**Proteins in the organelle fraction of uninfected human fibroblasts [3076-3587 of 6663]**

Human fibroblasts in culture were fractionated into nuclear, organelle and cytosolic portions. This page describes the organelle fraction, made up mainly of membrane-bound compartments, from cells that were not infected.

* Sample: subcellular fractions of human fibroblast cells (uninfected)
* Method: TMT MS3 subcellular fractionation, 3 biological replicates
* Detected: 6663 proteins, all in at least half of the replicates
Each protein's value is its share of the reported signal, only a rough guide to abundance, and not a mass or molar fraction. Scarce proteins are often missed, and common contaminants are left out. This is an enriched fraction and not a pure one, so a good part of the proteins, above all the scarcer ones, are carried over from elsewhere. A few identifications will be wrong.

FCGRT: 76 ppm, known location: cell membrane and endosome membrane; TNFAIP3: 76 ppm, known location: cytoplasm and nucleus; SYTL4: 76 ppm, known location: membrane and cell membrane; CREBBP: 76 ppm, known location: cytoplasm and nucleus; NNMT: 76 ppm, known location: cytoplasm; NDUFS5: 76 ppm, known location: mitochondrion; GPR107: 76 ppm, known location: cell membrane and Golgi; B4GALT7: 76 ppm, known location: Golgi; NUSAP1: 76 ppm, known location: cytoplasm and nucleus; TACO1: 76 ppm, known location: mitochondrion; CEP170B: 76 ppm, known location: cytoplasm and cytoskeleton; CLTA: 76 ppm, known location: cytoplasmic vesicle membrane and membrane; LOX: 76 ppm, known location: secreted and extracellular space; JPH2: 76 ppm, known location: cell membrane and sarcoplasmic reticulum membrane; GORASP2: 76 ppm, known location: Golgi and endoplasmic reticulum; DHRS4: 76 ppm, known location: peroxisome and nucleus; MAGT1: 75 ppm, known location: cell membrane and endoplasmic reticulum; TUBG1: 75 ppm, known location: cytoplasm and cytoskeleton; GCLM: 75 ppm; GLMN: 75 ppm.
VPS37B: 75 ppm, known location: late endosome membrane; JMJD1C: 75 ppm, known location: nucleus; PIGK: 75 ppm, known location: endoplasmic reticulum; ALAS1: 75 ppm, known location: mitochondrion; LRRC57: 75 ppm, known location: membrane; PAAT: 75 ppm, known location: cytoplasm and mitochondrion; GLRX5: 75 ppm, known location: mitochondrion; RPRD2: 75 ppm; GRWD1: 75 ppm, known location: nucleus and nucleolus; C1R: 75 ppm, known location: secreted and cell surface; TUBGCP5: 75 ppm, known location: cytoplasm and cytoskeleton; KIF13A: 75 ppm, known location: cytoplasm and cytoskeleton; ARHGEF28: 75 ppm, known location: cytoplasm and cell membrane; NDUFB7: 75 ppm, known location: mitochondrion; DUT: 75 ppm, known location: nucleus and mitochondrion; WASHC3: 75 ppm, known location: early endosome; ERGIC2: 75 ppm, known location: endoplasmic reticulum and Golgi; LUC7L: 75 ppm; CDKN2AIP: 75 ppm, known location: nucleus and nucleoplasm; TMEM109: 75 ppm, known location: nucleus and endoplasmic reticulum.
FAM193A: 74 ppm; BRD9: 74 ppm, known location: nucleus; SYDE1: 74 ppm; UBE2M: 74 ppm; GCC1: 74 ppm, known location: cytoplasm and Golgi; STAG1: 74 ppm, known location: nucleus and chromosome; VPS36: 74 ppm, known location: cytoplasm and endosome; VEZT: 74 ppm, known location: cell membrane and cell projection; ARMC9: 74 ppm, known location: cytoplasm and cytoskeleton; CEP44: 74 ppm, known location: cytoplasm and cytoskeleton; HMOX1: 74 ppm, known location: endoplasmic reticulum; GRHPR: 74 ppm; UEVLD: 74 ppm; KIFC3: 74 ppm, known location: cell junction and adherens junction; SNX19: 74 ppm, known location: early endosome membrane and cytoplasmic vesicle membrane; TECPR2: 74 ppm; SNX13: 74 ppm, known location: early endosome membrane; PPIL4: 74 ppm, known location: nucleus; PKN1: 74 ppm, known location: cytoplasm and nucleus; ACTR10: 74 ppm, known location: cytoplasm and cytoskeleton.
THEM6: 74 ppm, known location: secreted; ARL2: 74 ppm, known location: mitochondrion and cytoplasm; OSBPL9: 74 ppm, known location: late endosome membrane and Golgi; HNRNPA0: 74 ppm, known location: nucleus; NUDT9: 74 ppm, known location: mitochondrion; COX7C: 74 ppm, known location: mitochondrion; SLC8A1: 74 ppm, known location: cell membrane; NHSL3: 74 ppm; TMEM120A: 74 ppm, known location: cell membrane and nucleus; RANBP6: 73 ppm, known location: cytoplasm and nucleus; CC2D1B: 73 ppm, known location: nucleus; ZMYM4: 73 ppm; PRKAR2B: 73 ppm, known location: cytoplasm and cell membrane; ZCCHC24: 73 ppm; SLC25A10: 73 ppm, known location: mitochondrion; GTSE1: 73 ppm, known location: cytoplasm and cytoskeleton; MCMBP: 73 ppm, known location: nucleus; GTF2F2: 73 ppm, known location: nucleus; PSMB3: 73 ppm, known location: cytoplasm and nucleus; DNTTIP2: 73 ppm, known location: nucleus and nucleolus.
NIFK: 73 ppm, known location: nucleus and nucleolus; PTTG1IP: 73 ppm, known location: membrane and cytoplasm; FTO: 73 ppm, known location: nucleus and cytoplasm; ASPSCR1: 73 ppm, known location: endomembrane system and endoplasmic reticulum; GBP1: 73 ppm, known location: cytoplasmic vesicle membrane and Golgi; PRKD1: 73 ppm, known location: cytoplasm and cell membrane; NOSIP: 73 ppm, known location: cytoplasm and nucleus; RBBP7: 73 ppm, known location: nucleus; EXOSC8: 73 ppm, known location: cytoplasm and nucleus; DENND3: 73 ppm, known location: cytoplasm; UTP6: 73 ppm, known location: nucleus and nucleolus; SF3A2: 73 ppm, known location: nucleus; GDAP2: 73 ppm; TRABD: 73 ppm; TIMM9: 73 ppm, known location: mitochondrion; DDX60: 73 ppm, known location: cytoplasm; TYMS: 73 ppm, known location: nucleus and cytoplasm; DCP1A: 73 ppm, known location: cytoplasm and p-body; NCBP1: 73 ppm, known location: nucleus and cytoplasm; NDUFA5: 73 ppm, known location: mitochondrion.
MAIP1: 73 ppm, known location: mitochondrion; MTX2: 73 ppm, known location: mitochondrion; NPHP3: 73 ppm, known location: cell projection and cilium; MAGOHB: 73 ppm, known location: nucleus; RC3H1: 73 ppm, known location: cytoplasm and p-body; CHMP6: 73 ppm, known location: endomembrane system and endosome membrane; CRABP2: 72 ppm, known location: cytoplasm and endoplasmic reticulum; LIMD1: 72 ppm, known location: cytoplasm and nucleus; GTF3C4: 72 ppm, known location: nucleus; RFC3: 72 ppm, known location: nucleus; ZMYND8: 72 ppm, known location: nucleus and chromosome; TMCO3: 72 ppm, known location: membrane; SHMT1: 72 ppm, known location: cytoplasm; PSME3: 72 ppm, known location: nucleus and cytoplasm; GGNBP2: 72 ppm, known location: cytoplasmic vesicle; MRPL10: 72 ppm, known location: mitochondrion; BIN3: 72 ppm, known location: cytoplasm and cytoskeleton; RBM19: 72 ppm, known location: nucleus and nucleolus; RBM15: 72 ppm, known location: nucleus and nucleoplasm; SCO2: 72 ppm, known location: mitochondrion.
GAA: 72 ppm, known location: lysosome; TBC1D9B: 72 ppm, known location: membrane; CEP97: 72 ppm, known location: cytoplasm and cytoskeleton; ATP5IF1: 72 ppm, known location: mitochondrion; SDC4: 72 ppm, known location: membrane and secreted; EDRF1: 72 ppm, known location: nucleus; RAB11FIP1: 72 ppm, known location: recycling endosome and cytoplasmic vesicle; MAPKAPK2: 71 ppm, known location: cytoplasm and nucleus; RAB24: 71 ppm, known location: cytoplasm and cytosol; PRKACB: 71 ppm, known location: cytoplasm and cell membrane; PPP2R2A: 71 ppm; SIN3A: 71 ppm, known location: nucleus and nucleolus; TRAF2: 71 ppm, known location: cytoplasm; MSH3: 71 ppm; PML: 71 ppm, known location: nucleus and nucleoplasm; CSNK2B: 71 ppm, known location: nucleus; MAPKAP1: 71 ppm, known location: cell membrane and endoplasmic reticulum; TRNT1: 71 ppm, known location: mitochondrion and cytoplasm; FUT11: 71 ppm, known location: endoplasmic reticulum; NCS1: 71 ppm, known location: Golgi and postsynaptic density.
U2AF1: 71 ppm, known location: nucleus; BLOC1S1: 71 ppm, known location: mitochondrion and cytoplasm; ATG16L1: 71 ppm, known location: cytoplasm and preautophagosomal structure membrane; AHCYL1: 71 ppm, known location: endoplasmic reticulum and cytoplasm; MEAK7: 71 ppm, known location: membrane and cytoplasm; BIN1: 71 ppm, known location: nucleus and cytoplasm; TOR1B: 71 ppm, known location: endoplasmic reticulum and nucleus; XPO5: 71 ppm, known location: nucleus and cytoplasm; RBM8A: 71 ppm, known location: nucleus and cytoplasm; SYMPK: 71 ppm, known location: cytoplasm and cytoskeleton; RASSF1: 71 ppm, known location: cytoplasm and cytoskeleton; WDR70: 71 ppm; XPO4: 71 ppm, known location: cytoplasm and nucleus; TRMU: 71 ppm, known location: mitochondrion; LYAR: 71 ppm, known location: nucleus and nucleolus; RBM17: 71 ppm, known location: nucleus; ARID1B: 71 ppm, known location: nucleus; SBNO1: 71 ppm, known location: nucleus; RMDN2: 70 ppm, known location: membrane and cytoplasm; ZCCHC8: 70 ppm, known location: nucleus and nucleoplasm.
TBC1D2B: 70 ppm, known location: early endosome; SGO2: 70 ppm, known location: nucleus and chromosome; LAMTOR5: 70 ppm, known location: lysosome and cytoplasm; PPID: 70 ppm, known location: cytoplasm and nucleus; RBM10: 70 ppm, known location: nucleus; MAP3K7: 70 ppm, known location: cytoplasm and cell membrane; ARHGAP31: 70 ppm, known location: cell projection and lamellipodium; PUS1: 70 ppm, known location: mitochondrion and nucleus; RABEP1: 70 ppm, known location: cytoplasm and early endosome; TTC1: 70 ppm; TRAF5: 70 ppm, known location: cytoplasm and cytosol; CSTF3: 70 ppm, known location: nucleus; STX3: 70 ppm, known location: apical cell membrane and nucleus; SRSF3: 70 ppm, known location: nucleus and cytoplasm; MORC2: 70 ppm, known location: nucleus and cytoplasm; CDK6: 70 ppm, known location: cytoplasm and nucleus; B3GLCT: 70 ppm, known location: endoplasmic reticulum; FUS: 70 ppm, known location: nucleus; CTSK: 70 ppm, known location: lysosome and secreted; OXNAD1: 70 ppm.
CEP41: 70 ppm, known location: cytoplasm and cytoskeleton; SLC16A1: 70 ppm, known location: cell membrane and basolateral cell membrane; TGFBR2: 70 ppm, known location: cell membrane and membrane raft; CTR9: 70 ppm, known location: nucleus; FER: 70 ppm, known location: cytoplasm and cytoskeleton; MICALL2: 70 ppm, known location: cell membrane and cell junction; EPHB2: 70 ppm, known location: cell membrane and cell projection; NEU1: 70 ppm, known location: lysosome and cell membrane; PLCD3: 70 ppm, known location: membrane and cytoplasm; ALG1: 70 ppm, known location: endoplasmic reticulum; NUP62: 70 ppm, known location: nucleus and nuclear pore complex; MYL9: 70 ppm, known location: cytoplasm and cytoskeleton; DNAAF10: 70 ppm, known location: dynein axonemal particle; TUBGCP6: 70 ppm, known location: cytoplasm and cytoskeleton; LAYN: 69 ppm, known location: membrane; UXS1: 69 ppm, known location: Golgi; TATDN1: 69 ppm, known location: nucleus; ROBO2: 69 ppm, known location: membrane; GPSM1: 69 ppm, known location: cytoplasm and cytosol; ARSA: 69 ppm, known location: endoplasmic reticulum and lysosome.
LRRFIP2: 69 ppm; NFX1: 69 ppm, known location: nucleus; CFL2: 69 ppm, known location: nucleus and cytoplasm; GATAD2A: 69 ppm, known location: nucleus and chromosome; WDR7: 69 ppm; ERH: 69 ppm, known location: nucleus; CHPF2: 69 ppm, known location: Golgi; PGLS: 69 ppm, known location: cytoplasm; EBNA1BP2: 69 ppm, known location: nucleus and nucleolus; TWF2: 69 ppm, known location: cytoplasm and cytoskeleton; TRAPPC9: 69 ppm, known location: Golgi and endoplasmic reticulum; PIP4P2: 69 ppm, known location: late endosome membrane and lysosome; PCYT1A: 69 ppm, known location: cytoplasm and cytosol; SORBS3: 69 ppm, known location: cell junction and cytoplasm; TNPO3: 69 ppm, known location: nucleus and cytoplasm; PCCA: 69 ppm, known location: mitochondrion; PAK1: 69 ppm, known location: cytoplasm and cell junction; AFG1L: 69 ppm, known location: mitochondrion; PRMT5: 69 ppm, known location: cytoplasm and nucleus; RAI1: 69 ppm, known location: cytoplasm and nucleus.
ISCU: 69 ppm, known location: mitochondrion and cytoplasm; EPS8L2: 69 ppm, known location: cytoplasm and cell projection; WDR82: 69 ppm, known location: nucleus and chromosome; NFATC4: 69 ppm, known location: cytoplasm and nucleus; ATP8B1: 69 ppm, known location: cell membrane and apical cell membrane; MTMR2: 69 ppm, known location: cytoplasm and early endosome membrane; DVL2: 68 ppm, known location: cell membrane and cytoplasm; USP39: 68 ppm, known location: nucleus; DNAJC6: 68 ppm, known location: cytoplasmic vesicle and clathrin-coated vesicle; CNOT7: 68 ppm, known location: nucleus and cytoplasm; ZC3H11A: 68 ppm, known location: nucleus; BYSL: 68 ppm, known location: cytoplasm and nucleus; PNO1: 68 ppm, known location: nucleus and nucleolus; SRSF9: 68 ppm, known location: nucleus; FAM162A: 68 ppm, known location: mitochondrion; PDPK1: 68 ppm, known location: cytoplasm and nucleus; CHMP2B: 68 ppm, known location: cytoplasm and cytosol; GPX7: 68 ppm, known location: secreted; PPP1R10: 68 ppm, known location: nucleus and chromosome; NR3C1: 68 ppm, known location: cytoplasm and nucleus.
WDR35: 68 ppm, known location: cytoplasm and cytoskeleton; DHX37: 68 ppm, known location: nucleus and nucleolus; ERI1: 68 ppm, known location: cytoplasm and nucleus; SKA3: 68 ppm, known location: cytoplasm and cytoskeleton; COMMD9: 68 ppm, known location: nucleus and cytoplasmic vesicle; SIRPA: 68 ppm, known location: membrane; UBE3A: 68 ppm, known location: cytoplasm and nucleus; CTCF: 68 ppm, known location: nucleus and nucleoplasm; NOP14: 68 ppm, known location: nucleus and nucleolus; PRKAB1: 68 ppm; PRPSAP2: 68 ppm; MARCKSL1: 68 ppm, known location: cytoplasm and cytoskeleton; CHUK: 68 ppm, known location: cytoplasm and nucleus; OSMR: 68 ppm, known location: membrane; CD276: 68 ppm, known location: membrane; SUGP2: 68 ppm, known location: nucleus; ATP9B: 68 ppm, known location: Golgi; CHLSN: 68 ppm, known location: secreted; CEP89: 68 ppm, known location: cytoplasm and cytosol; RPS29: 68 ppm, known location: cytoplasm and cytosol.
ST3GAL1: 68 ppm, known location: Golgi and secreted; GTF3C5: 68 ppm, known location: nucleus; ALG9: 68 ppm, known location: endoplasmic reticulum; PRIM2: 68 ppm; RTF1: 68 ppm, known location: nucleus and nucleoplasm; MGST1: 68 ppm, known location: endoplasmic reticulum and mitochondrion; NRBP1: 68 ppm, known location: cytoplasm and cell cortex; PAF1: 67 ppm, known location: nucleus; INSR: 67 ppm, known location: cell membrane and late endosome; MCRIP1: 67 ppm, known location: nucleus and cytoplasm; TBL3: 67 ppm, known location: nucleus and nucleolus; LPCAT1: 67 ppm, known location: endoplasmic reticulum and Golgi; TOM1: 67 ppm, known location: cytoplasm and endosome membrane; TELO2: 67 ppm, known location: cytoplasm and membrane; UFM1: 67 ppm, known location: nucleus and cytoplasm; SPC25: 67 ppm, known location: nucleus and chromosome; TTC13: 67 ppm; POGZ: 67 ppm, known location: nucleus and chromosome; TOPBP1: 67 ppm, known location: nucleus and chromosome; NRP2: 67 ppm, known location: membrane and secreted.
PLCD1: 67 ppm; IFNGR1: 67 ppm, known location: cell membrane; TARS2: 67 ppm, known location: mitochondrion; PEX3: 67 ppm, known location: peroxisome; SRSF4: 67 ppm, known location: nucleus; FOXK1: 67 ppm, known location: nucleus and cytoplasm; SLC17A5: 67 ppm, known location: basolateral cell membrane and cytoplasmic vesicle; RUFY3: 67 ppm, known location: cytoplasm and endomembrane system; PANX1: 67 ppm, known location: cell membrane and endoplasmic reticulum; RNASEL: 67 ppm, known location: cytoplasm and mitochondrion; HSPA6: 67 ppm; TWSG1: 67 ppm, known location: secreted; USP4: 67 ppm, known location: cytoplasm and nucleus; BAX: 67 ppm, known location: mitochondrion and cytoplasm; TBC1D13: 67 ppm, known location: membrane and cytoplasm; KDM1A: 66 ppm, known location: nucleus and chromosome; BAG5: 66 ppm; ACSF3: 66 ppm, known location: mitochondrion; RAVER1: 66 ppm, known location: nucleus and cytoplasm; GPR176: 66 ppm, known location: cell membrane.
MORF4L2: 66 ppm, known location: nucleus; NEDD8: 66 ppm, known location: nucleus; SF3B4: 66 ppm, known location: nucleus; GUF1: 66 ppm, known location: mitochondrion; PIK3CA: 66 ppm; TRIM16: 66 ppm, known location: cytoplasm; SMU1: 66 ppm, known location: cytoplasm and nucleus; DDX41: 66 ppm, known location: nucleus and cytoplasm; ENTPD4: 66 ppm, known location: cytoplasmic vesicle and autophagosome membrane; NID1: 66 ppm, known location: secreted and extracellular space; PHACTR4: 66 ppm, known location: cytoplasm and cell projection; ADAMTSL1: 66 ppm, known location: secreted and extracellular space; KIAA0319L: 66 ppm, known location: cytoplasmic granule membrane and Golgi; MCAT: 66 ppm, known location: mitochondrion; NBN: 66 ppm, known location: nucleus and chromosome; WDR59: 66 ppm, known location: lysosome; CDC42EP1: 66 ppm, known location: endomembrane system and cytoplasm; CMTR1: 66 ppm, known location: nucleus; HSBP1: 66 ppm, known location: nucleus; YIPF5: 66 ppm, known location: endoplasmic reticulum and Golgi.
NIN: 66 ppm, known location: cytoplasm and cytoskeleton; MED12: 66 ppm, known location: nucleus; ARRB1: 66 ppm, known location: cytoplasm and nucleus; NDE1: 66 ppm, known location: cytoplasm and cytoskeleton; DMD: 65 ppm, known location: cell membrane and sarcolemma; SRSF5: 65 ppm, known location: nucleus; RSBN1L: 65 ppm, known location: nucleus; SMAD2: 65 ppm, known location: cytoplasm and nucleus; PRAF2: 65 ppm, known location: endosome membrane; DDX10: 65 ppm, known location: cytoplasm and nucleus; LRP10: 65 ppm, known location: membrane and coated pit; RBM12: 65 ppm, known location: nucleus; HPS5: 65 ppm, known location: cytoplasm and cytosol; ATG5: 65 ppm, known location: cytoplasm and preautophagosomal structure membrane; STRN4: 65 ppm, known location: cytoplasm; SGCB: 65 ppm, known location: cell membrane and sarcolemma; QKI: 65 ppm, known location: nucleus and cytoplasm; FZD7: 65 ppm, known location: cell membrane and endosome membrane; CCDC6: 65 ppm, known location: cytoplasm and cytoskeleton; UVRAG: 65 ppm, known location: late endosome and lysosome.
DNAJB6: 65 ppm, known location: cytoplasm and perinuclear region; CPSF7: 65 ppm, known location: nucleus and cytoplasm; WDR45B: 65 ppm, known location: preautophagosomal structure and lysosome; RALGAPA1: 65 ppm, known location: cytoplasm and nucleus; MRPS16: 65 ppm, known location: mitochondrion; CAPN7: 65 ppm, known location: nucleus; NAXE: 65 ppm, known location: mitochondrion and secreted; AGO3: 65 ppm, known location: cytoplasm and p-body; CERT1: 65 ppm, known location: cytoplasm and Golgi; CSTF1: 65 ppm, known location: nucleus; LACTB2: 65 ppm, known location: mitochondrion; PHLDA3: 65 ppm, known location: cytoplasm and membrane; NDUFA13: 65 ppm, known location: mitochondrion and nucleus; MRPS12: 65 ppm, known location: mitochondrion; LATS1: 65 ppm, known location: cytoplasm and cytoskeleton; LRRC8E: 65 ppm, known location: cell membrane and endoplasmic reticulum; TRAPPC4: 65 ppm, known location: postsynaptic cell membrane and Golgi; RRP1: 65 ppm, known location: nucleus and nucleolus; MYO19: 64 ppm, known location: mitochondrion and cytoplasm; IGBP1: 64 ppm, known location: cytoplasm.
ACTL6A: 64 ppm, known location: nucleus; TBC1D10A: 64 ppm, known location: cell projection and microvillus; AASDHPPT: 64 ppm, known location: cytoplasm and cytosol; ZCCHC3: 64 ppm, known location: cytoplasm; GPHN: 64 ppm, known location: postsynaptic cell membrane and cell membrane; NISCH: 64 ppm, known location: cell membrane and cytoplasm; BET1: 64 ppm, known location: endoplasmic reticulum and Golgi; SRI: 64 ppm, known location: cytoplasm and sarcoplasmic reticulum membrane; AVEN: 64 ppm, known location: endomembrane system; CHAMP1: 64 ppm, known location: nucleus and chromosome; CDK11B: 64 ppm, known location: cytoplasm and nucleus; INTS1: 64 ppm, known location: nucleus; RAD23B: 64 ppm, known location: nucleus and cytoplasm; GATD1: 64 ppm, known location: secreted and early endosome; VRK1: 64 ppm, known location: nucleus and cytoplasm; ZPR1: 64 ppm, known location: nucleus and nucleolus; LARP7: 64 ppm, known location: nucleus and nucleoplasm; MAPRE3: 64 ppm, known location: cytoplasm and cytoskeleton; NSD3: 64 ppm, known location: nucleus and chromosome; UBQLN2: 64 ppm, known location: cytoplasm and nucleus.
BORCS6: 64 ppm, known location: lysosome; RBMS1: 64 ppm, known location: nucleus; KATNAL1: 64 ppm, known location: cytoplasm and cytoskeleton; GLYR1: 64 ppm, known location: nucleus and chromosome; ARL1: 64 ppm, known location: Golgi and membrane; MRPL20: 64 ppm, known location: mitochondrion; HECTD3: 64 ppm, known location: cytoplasm and perinuclear region; UFC1: 64 ppm; MRPL17: 64 ppm, known location: mitochondrion; IPO8: 64 ppm, known location: cytoplasm and nucleus; TRAM1: 64 ppm, known location: endoplasmic reticulum; TIMM17A: 64 ppm, known location: mitochondrion; RAB31: 64 ppm, known location: Golgi and early endosome; PLPP3: 64 ppm, known location: cell membrane and basolateral cell membrane; CHCHD4: 64 ppm, known location: mitochondrion; HRAS: 64 ppm, known location: cell membrane and Golgi; ANKMY2: 63 ppm, known location: cell projection and cilium; NCAPH2: 63 ppm, known location: nucleus and chromosome; POLE: 63 ppm, known location: nucleus; LTV1: 63 ppm, known location: cytoplasm.
SCAF11: 63 ppm, known location: nucleus; MRPL23: 63 ppm, known location: mitochondrion; MTSS2: 63 ppm, known location: cytoplasm and cell projection; CROT: 63 ppm, known location: peroxisome; HCFC2: 63 ppm, known location: cytoplasm and nucleus; TTC4: 63 ppm, known location: nucleus and nucleoplasm; PMM1: 63 ppm, known location: cytoplasm; PPCS: 63 ppm; PRPS1: 63 ppm; SCAMP4: 63 ppm, known location: membrane; AKAP1: 63 ppm, known location: mitochondrion; RCC1L: 63 ppm, known location: mitochondrion; PLEKHO2: 63 ppm; IFRD1: 63 ppm; TST: 63 ppm, known location: mitochondrion; RBM27: 63 ppm, known location: cytoplasm and nucleus; TMCO1: 63 ppm, known location: endoplasmic reticulum and Golgi; SETX: 63 ppm, known location: nucleus and nucleoplasm; GAS2L3: 63 ppm, known location: cytoplasm and cytoskeleton; ATP5MF: 63 ppm, known location: mitochondrion.
CBL: 63 ppm, known location: cytoplasm and cell membrane; MRPL57: 63 ppm, known location: mitochondrion; MYO9A: 63 ppm, known location: membrane and cytoplasm; PUM3: 63 ppm, known location: nucleus and nucleolus; MTG1: 63 ppm, known location: mitochondrion; CASP4: 63 ppm, known location: cytoplasm and cytosol; METTL15: 63 ppm, known location: mitochondrion; CHRM2: 63 ppm, known location: cell membrane and postsynaptic cell membrane; IKBKB: 63 ppm, known location: cytoplasm and nucleus; PFDN1: 62 ppm; PBDC1: 62 ppm; PFDN5: 62 ppm, known location: nucleus and cytoplasm; NUB1: 62 ppm, known location: nucleus; PIP4K2C: 62 ppm, known location: endoplasmic reticulum and cytoplasm; PIEZO1: 62 ppm, known location: endoplasmic reticulum and cell membrane; RNMT: 62 ppm, known location: nucleus; PTDSS2: 62 ppm, known location: endoplasmic reticulum; PPP1R13L: 62 ppm, known location: cytoplasm and nucleus; SLFN11: 62 ppm, known location: nucleus and chromosome; MED15: 62 ppm, known location: cytoplasm and nucleus.
TMEM106B: 62 ppm, known location: late endosome membrane and lysosome; XPO7: 62 ppm, known location: cytoplasm and nucleus; DTNBP1: 62 ppm, known location: cytoplasm and cytoplasmic vesicle membrane; MAPK8: 62 ppm, known location: cytoplasm and nucleus; XXYLT1: 62 ppm, known location: endoplasmic reticulum; ATG9A: 62 ppm, known location: preautophagosomal structure membrane and cytoplasmic vesicle; ADSL: 62 ppm; CERS2: 62 ppm, known location: endoplasmic reticulum; NDUFAB1: 62 ppm, known location: mitochondrion; TPRG1L: 62 ppm, known location: cytoplasmic vesicle and secretory vesicle; HEATR3: 62 ppm; LAS1L: 62 ppm, known location: nucleus and nucleolus; AEBP1: 62 ppm, known location: secreted and cytoplasm; CLSPN: 62 ppm, known location: nucleus; UBA52: 62 ppm, known location: cytoplasm and nucleus; RAF1: 62 ppm, known location: cytoplasm and cell membrane; ASMTL: 62 ppm; GLTP: 62 ppm, known location: cytoplasm; CDK5: 62 ppm, known location: cytoplasm and nucleus; TULP3: 62 ppm, known location: nucleus and cell membrane.
TAPT1: 62 ppm, known location: cytoplasm and cytoskeleton; SOS1: 62 ppm; XPC: 62 ppm, known location: nucleus and chromosome; HEATR6: 61 ppm; NBR1: 61 ppm, known location: cytoplasm and cytoplasmic vesicle; RGPD5: 61 ppm, known location: cytoplasm; THYN1: 61 ppm, known location: nucleus; MTIF3: 61 ppm, known location: mitochondrion; EGLN1: 61 ppm, known location: cytoplasm and nucleus; BAG6: 61 ppm, known location: cytoplasm and cytosol; HACL1: 61 ppm, known location: peroxisome; DCXR: 61 ppm, known location: membrane; FGF2: 61 ppm, known location: secreted and nucleus; IQSEC1: 61 ppm, known location: cytoplasm and nucleus; UBP1: 61 ppm, known location: nucleus; PDE12: 61 ppm, known location: mitochondrion; SH3RF1: 61 ppm, known location: cytoplasm and perinuclear region; PIBF1: 61 ppm, known location: cytoplasm and cytoskeleton; UBE2S: 61 ppm; UBE2K: 61 ppm, known location: cytoplasm.
DHRS7B: 61 ppm, known location: endoplasmic reticulum; DIMT1: 61 ppm, known location: nucleus and nucleoplasm; TFPI: 61 ppm, known location: secreted and microsome membrane; INTS6: 61 ppm, known location: nucleus and chromosome; UBE2I: 61 ppm, known location: nucleus and cytoplasm; GLIPR1: 61 ppm, known location: membrane; TMOD2: 61 ppm, known location: cytoplasm and cytoskeleton; ZC3H18: 61 ppm, known location: nucleus; GPC6: 61 ppm, known location: cell membrane and secreted; RRAGB: 61 ppm, known location: cytoplasm and lysosome; UBFD1: 61 ppm; NOB1: 60 ppm, known location: nucleus; ILKAP: 60 ppm, known location: cytoplasm; P4HTM: 60 ppm, known location: endoplasmic reticulum; NDUFB9: 60 ppm, known location: mitochondrion; LRBA: 60 ppm, known location: cell membrane and endoplasmic reticulum; PCDH18: 60 ppm, known location: cell membrane; NAA40: 60 ppm, known location: cytoplasm and nucleus; FZD6: 60 ppm, known location: membrane and cell membrane; NDUFA11: 60 ppm, known location: mitochondrion.
PWP1: 60 ppm, known location: nucleus and nucleolus; AP4E1: 60 ppm, known location: Golgi; STK38: 60 ppm, known location: nucleus and cytoplasm; HPS6: 60 ppm, known location: microsome membrane and cytoplasm; WIZ: 60 ppm, known location: nucleus; PTCD1: 60 ppm, known location: mitochondrion; FAM120B: 60 ppm, known location: nucleus; H1-10: 60 ppm, known location: nucleus and chromosome; PISD: 60 ppm, known location: mitochondrion and cytoplasm; PCCB: 60 ppm, known location: mitochondrion; IGFBP3: 60 ppm, known location: secreted and nucleus; TERT: 60 ppm, known location: nucleus and nucleolus.